## AGM1 (Phosphoacetylglucosamine mutase), Candida albicans

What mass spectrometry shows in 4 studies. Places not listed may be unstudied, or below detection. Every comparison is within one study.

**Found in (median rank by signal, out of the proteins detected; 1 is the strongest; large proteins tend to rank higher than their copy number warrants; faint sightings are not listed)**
• cultured cells  rank 410 of 3600 (3 studies, 230 to 550)
• bone marrow-derived macrophages (Mus musculus with Candida albicans)  rank 2200 of 9300 (1 study)

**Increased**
• Candida albicans SC5314 cells | YNB-NAG vs YNB minimal medium | 2× (n=4)